Adipor2 Adiponectin receptor protein 2, Mus musculus

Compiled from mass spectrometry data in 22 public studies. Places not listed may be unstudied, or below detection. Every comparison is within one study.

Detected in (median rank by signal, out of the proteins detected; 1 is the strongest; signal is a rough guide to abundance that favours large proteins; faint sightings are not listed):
- liver: no. 3200 of 6200 (10 studies, middle half 2800 to 5000)
- gastric epithelial cells: no. 2900 of 4400 (1 study)
- hematopoietic progenitor cells: no. 3700 of 6600 (1 study)
- subcutaneous adipose tissue: no. 4700 of 8700 (1 study)
- hepatocytes: no. 4800 of 7100 (2 studies, 4300 to 5300)
- visceral adipose tissue: no. 5400 of 8700 (1 study)

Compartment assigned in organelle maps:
- endoplasmic reticulum and golgi apparatus (UniProt gives cell membrane): E14TG2a cells

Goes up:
- mouse Hepa1-6 hepatoma cells | 6-AN/Cys@ZIF-8 (24 h) vs untreated | quantified only in 6-AN/Cys@ZIF-8 (n=4)
- mini-gut organoids grown from mouse Lgr5+ intestinal stem cells in Matrigel | differentiated enterocyte-like state (Wnt inhibition with IWP-2) vs crypt-like state (Wnt stimulation with CHIR99021) | 2.2× (n=3)
- mini-gut organoids grown in Matrigel from mouse Lgr5+ intestinal stem cells | differentiated (Wnt inhibition, IWP-2) vs crypt-like (Wnt stimulation, CHIR99021) | 2.2× (n=3)
- cultured mouse keratinocytes co-cultured with dermal fibroblasts | Foxn1 overexpression vs GFP control, both in hypoxia | 1.9×
- liver of mice | CDAHFD vs regular chow | 1.5× (n=6)
- liver of male C57BL/6J mice | cold (5 °C) vs thermoneutral (30 °C), 3 weeks | 2.1× (n=8)

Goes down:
- membrane fraction of bone marrow cells from INR leukemic mice co-cultured with bone marrow endothelial cells | Compound 27 Elovl1 inhibitor (7 days) vs vehicle | 1.7× (n=3)
- liver of mice | 2% cholesterol vs none, both Coasy ASO on CDAHFD | 1.5× (n=6)
- livers of adult female mice after 24 h fasting | hepatocyte Tsc1 knockout with RagA GTP vs wild type | 1.6× (n=4)
- liver of mice | high-fat diet vs normal chow diet | 1.7× (n=8)

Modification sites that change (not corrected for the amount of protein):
- T14 phosphorylation (Q8BQS5): mouse 3T3-L1 adipocytes differentiated in culture | chronic insulin vs untreated, both insulin-stimulated | 6× higher (n=4)
- T14 phosphorylation (Q8BQS5): mouse 3T3-L1 adipocytes differentiated in culture | dexamethasone vs untreated, both insulin-stimulated | 3.9× lower (n=4)
- T14 phosphorylation (Q8BQS5): mouse 3T3-L1 adipocytes differentiated in culture | TNF vs untreated, both insulin-stimulated | 3.5× lower (n=4)
- T14 phosphorylation (Q8BQS5): mouse 3T3-L1 adipocytes differentiated in culture | chronic insulin vs untreated, both unstimulated | 4.8× higher (n=4)
- T14 phosphorylation (Q8BQS5): mouse 3T3-L1 adipocytes differentiated in culture | dexamethasone vs untreated, both unstimulated | 3.6× lower (n=4)